# ADP-ribose

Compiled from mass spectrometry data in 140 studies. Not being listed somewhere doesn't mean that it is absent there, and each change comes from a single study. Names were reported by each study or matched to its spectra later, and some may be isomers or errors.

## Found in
• liver (Mus musculus)  15 studies
• blood plasma (Mus musculus)  6 studies
• gastrocnemius muscle (Mus musculus)  5 studies
• heart (Mus musculus)  5 studies
• blood serum (Mus musculus)  5 studies
• brain (Mus musculus)  4 studies
• kidney (Mus musculus)  4 studies
• K562 cells (Homo sapiens)  3 studies
• lung (Mus musculus)  3 studies
• hippocampus (Mus musculus)  3 studies
• bone marrow-derived macrophages (Mus musculus)  3 studies
• liver (Rattus norvegicus)  3 studies
• skeletal muscle (Bos taurus)  2 studies
• larva (Danio rerio)  2 studies
• liver (Homo sapiens)  2 studies
• fibroblasts (Homo sapiens)  2 studies
• feces (Homo sapiens)  2 studies
• red blood cells (Homo sapiens)  2 studies
• brown adipose tissue (Mus musculus)  2 studies
• feces (Mus musculus)  2 studies
• colon (Mus musculus)  2 studies
• spleen (Mus musculus)  2 studies
• right ventricle (Rattus norvegicus)  2 studies
• cultured cells (Cryptococcus neoformans)  1 study
• brain (Danio rerio)  1 study
• fin (Danio rerio)  1 study
• heart (Danio rerio)  1 study
• intestine (Danio rerio)  1 study
• liver (Danio rerio)  1 study
• blood serum (Danio rerio)  1 study
• PLC cells (Homo sapiens)  1 study
• pancreas (Homo sapiens)  1 study
• keratinocytes (Homo sapiens)  1 study
• melanoma cells (Homo sapiens)  1 study
• prostate (Homo sapiens)  1 study
• HepG2 cells (Homo sapiens)  1 study
• blood plasma (Homo sapiens)  1 study
• 8988T cells (Homo sapiens)  1 study
• HK-2 cells (Homo sapiens)  1 study
• 786-O cells (Homo sapiens)  1 study
• 786-M1A cells (Homo sapiens)  1 study
• 786-M2A cells (Homo sapiens)  1 study
• HOG cells (Homo sapiens)  1 study
• midbrain organoids (Homo sapiens)  1 study
• neutrophils (Homo sapiens)  1 study
• fallopian tube epithelial cells (Homo sapiens)  1 study
• ovarian cancer cells (Homo sapiens)  1 study
• left ventricle (Homo sapiens)  1 study
• A549 cells (Homo sapiens)  1 study
• A549 cells (Homo sapiens with Rickettsia parkeri)  1 study
• amniotic fluid (Homo sapiens)  1 study
• skin-derived cells (Homo sapiens)  1 study
• lymphoblastoid cells (Homo sapiens)  1 study
• HEK293 cells (Homo sapiens)  1 study
• red blood cells (Homo sapiens with Plasmodium falciparum)  1 study
• CAR-T cells (Homo sapiens)  1 study
• blood (Homo sapiens)  1 study
• IMR-90 cells (Homo sapiens)  1 study
• HEK293T cells (Homo sapiens)  1 study
• clear cell renal cell carcinoma (Homo sapiens)  1 study
• kidney (Homo sapiens)  1 study
• cerebellum (Homo sapiens)  1 study
• lymphoblastoid cell lines (Homo sapiens)  1 study
• neural progenitor cells (Homo sapiens)  1 study
• 143B cells (Homo sapiens)  1 study
• 143B cells (Homo sapiens with Saccharomyces cerevisiae)  1 study
• SEM cells from CNS (Homo sapiens)  1 study
• SEM cells (Homo sapiens)  1 study
• cecal contents (Mesocricetus auratus)  1 study
• bone marrow (Mus musculus)  1 study
• NIH-3T3 cells (Mus musculus)  1 study
• placenta (Mus musculus)  1 study
• blood (Mus musculus)  1 study
• kidney cortex (Mus musculus)  1 study
• CD8+ T cells (Mus musculus)  1 study
• skeletal muscle (Mus musculus)  1 study
• soft tissue sarcoma (Mus musculus)  1 study
• blood plasma (Mus musculus with Plasmodium chabaudi)  1 study
• podocytes (Mus musculus)  1 study
• hypothalamus (Mus musculus)  1 study
• medulla (Mus musculus)  1 study
• olfactory bulb (Mus musculus)  1 study
• pons (Mus musculus)  1 study
• basal ganglia (Mus musculus)  1 study
• cerebrospinal fluid (Mus musculus)  1 study
• CD4+ T cells (Mus musculus)  1 study
• red blood cells (Mus musculus)  1 study
• duodenum (Mus musculus)  1 study
• skeletal muscle (tibialis anterior) (Mus musculus)  1 study
• skeletal muscle (upper arm) (Mus musculus)  1 study
• 4T1 cells (Mus musculus)  1 study
• tumor-infiltrating neutrophils (Mus musculus)  1 study
• intestinal epithelial cells (Mus musculus)  1 study
• Fh1fl/fl cells (Mus musculus)  1 study
• Fh1-/- cells (Mus musculus)  1 study
• kidney epithelial cells (Mus musculus)  1 study
• mesenchymal stem cells (Mus musculus)  1 study
• spleen B cells (Mus musculus)  1 study
• hypothalamus neurons (Mus musculus)  1 study
• blood CD8+ T cells (Mus musculus)  1 study
• spleen and lymph node CD8+ T cells (Mus musculus)  1 study
• choroid plexus (Mus musculus)  1 study
• spleen macrophages (Mus musculus)  1 study
• retina (Mus musculus)  1 study
• HY19636 cells (Mus musculus)  1 study
• MEL cells (Mus musculus)  1 study
• cecum (Mus musculus)  1 study
• small intestine (Mus musculus)  1 study
• embryonic liver (Mus musculus)  1 study
• embryonic cerebrospinal fluid (Mus musculus)  1 study
• colon mucosa (Mus musculus)  1 study
• extraocular muscle (Mus musculus)  1 study
• CAR-T cells (Mus musculus)  1 study
• CD8 CAR-T cells (Mus musculus)  1 study
• cortex (Mus musculus)  1 study
• stomach contents (Mus musculus)  1 study
• bone marrow-derived macrophages (Mus musculus with Escherichia coli)  1 study
• Pfa1 cells (Mus musculus)  1 study
• extensor digitorum longus muscle (Mus musculus)  1 study
• soleus muscle (Mus musculus)  1 study
• lung tumor-derived cell lines (Mus musculus)  1 study
• skeletal muscle (Oryctolagus cuniculus)  1 study
• infected red blood cells (Plasmodium falciparum with Homo sapiens)  1 study
• cultured cells (Porphyromonas gingivalis)  1 study
• gastrocnemius muscle (Rattus norvegicus)  1 study
• heart (Rattus norvegicus)  1 study
• white adipose tissue (Rattus norvegicus)  1 study
• lung (Rattus norvegicus)  1 study
• right atrium (Rattus norvegicus)  1 study
• blood plasma (Rattus norvegicus)  1 study
• INS-1 832/13 cells (Rattus norvegicus)  1 study
• adult female worms (Schistosoma mansoni)  1 study
• gut (microbial community with Mus musculus)  1 study
• feces (microbial community with Mus musculus)  1 study

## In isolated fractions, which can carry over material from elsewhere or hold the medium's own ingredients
• CAR-T cells, culture medium (Homo sapiens)  1 study
• heart interstitial fluid, interstitial fluid (Mus musculus)  1 study
• kidney interstitial fluid, interstitial fluid (Mus musculus)  1 study
• liver interstitial fluid, interstitial fluid (Mus musculus)  1 study
• lung interstitial fluid, interstitial fluid (Mus musculus)  1 study
• mesenchymal stem cells, cytosol (Mus musculus)  1 study
• mesenchymal stem cells, mitochondria (Mus musculus)  1 study
• reactor water, culture medium (microbial community)  1 study

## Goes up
• LPS priming and ATP stimulation vs untreated [bone marrow-derived macrophages from mice, cultured with L929-conditioned medium]: 2.5× (n=4)
• 16 weeks vs 3 weeks old [cerebellum of male and female C57BL/6NCrl mice]: 11× (n=16)
• 16 weeks vs 3 weeks old [cerebral cortex of male and female C57BL/6NCrl mice]: 6× (n=16)
• Noxa knockdown vs control lentivirus [human cultured cells stably transduced with lentivirus]: 1.6× (n=3)
• 20 mM phosphate vs low phosphate, both iron-replete, 6 h [Cryptococcus neoformans H99 cells grown in liquid culture]: 3.7× (n=4)
• 20 mM phosphate vs low phosphate, both low-iron, 6 h [Cryptococcus neoformans H99 cells grown in liquid culture]: 3.3× (n=4)
• high-cellulose purified diet with 8% inulin vs low-fiber purified diet, both with anti-PD-1 [feces of female C57BL/6J mice bearing subcutaneous tumors]: 9.1× (n=6)
• 9 Gy irradiation vs no irradiation, both iron-infused [heart of adult mice]: 4.1× (n=5)
• 10 Gy irradiation vs no irradiation, both iron-infused [heart of adult mice]: 7.5× (n=5)
• 11 Gy irradiation vs no irradiation, both iron-infused [heart of adult mice]: 8.9× (n=5)
• GPD1 overexpression vs GFP [human HEK293T cells with reconstituted ChREBP-MLX]: 1.7× (n=3)
• IDH1 R132H vs empty vector, both with DMSO [human HOG oligodendroglioma cells expressing IDH1 R132H vs human HOG oligodendroglioma cells expressing empty vector]: 1.9× (n=8)
• 20 nM vs 2000 nM folic acid for 48 h [human K562 cells]: 1.8× (n=3)
• Fh1 knockout vs Fh1 floxed, both with Cas9 only [Fh1 floxed mouse kidney epithelial cells expressing Cas9]: 1.9× (n=3)
• hypoxia vs normoxia [bone marrow mesenchymal stem cells from mouse, commercially obtained, cultured]: 4.5× (n=4)
• Tug1 knockdown vs pLKO control [differentiated mouse podocyte cell line cells]: 1.6× (n=3)
• 25 min ischemia with 30 min reperfusion vs non-ischemic control [right atrial tissue of ex vivo Langendorff-perfused rat hearts]: 7.1× (n=3)
• SC144 vs vehicle, both in monocrotaline rats [right ventricular free wall of adult male rats]: 1.6× (n=10)

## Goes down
• Plasmodium chabaudi infection vs uninfected [plasma of female NZO/HILtJ mice]: 2.2× (n=10)
• heat-killed E. coli (18 h) vs untreated, in RagA knockout [bone marrow-derived macrophages from tamoxifen-induced Cre RagA knockout mice]: 3.1× (n=6)
• 11 Gy irradiation vs not irradiated, both after saline infusion [colon of mice]: 8.8× (n=4)
• DRP-104 vs untreated [HY19636 mouse pancreatic ductal adenocarcinoma cells]: 3.3× (n=3)
• Dars2 knockout vs control, both Dars2 fl/fl mice given tamoxifen [intestinal epithelial cells from the proximal small intestine of adult Dars2 fl/fl mice]: 3× (n=8)
• ischemia-reperfusion injury vs sham [kidney of adult male C57BL/6 mice]: 13× (n=4)
• intermittent fasting vs ad libitum feeding, in wild-type mice [liver of adult mice]: 2× (n=4)
• AICAR (500 nM) vs vehicle, both in 2000 nM folic acid [mouse erythroleukemia (MEL) cells]: 2.5× (n=3)
• SHIN1 (1.25 uM) vs vehicle, both in 2000 nM folic acid [mouse erythroleukemia (MEL) cells]: 1.8× (n=3)
• 11 Gy irradiation vs not irradiated, both iron-infused [spleen of mice]: 6.6× (n=5)
• amoxicillin vs vehicle [luminal contents of the stomach of C57BL/6 mice]: 14× (n=6)

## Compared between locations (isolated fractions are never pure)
• cerebellum vs cerebral cortex, both 16 weeks old [Mus musculus]: 2.5× higher (n=16)
• kidney vs heart [Mus musculus]: 2.7× lower (n=8)
• liver vs heart [Mus musculus]: 1.7× lower (n=8)
• CNS vs spleen, on copper replete diet [Homo sapiens]: 4.9× lower (n=6)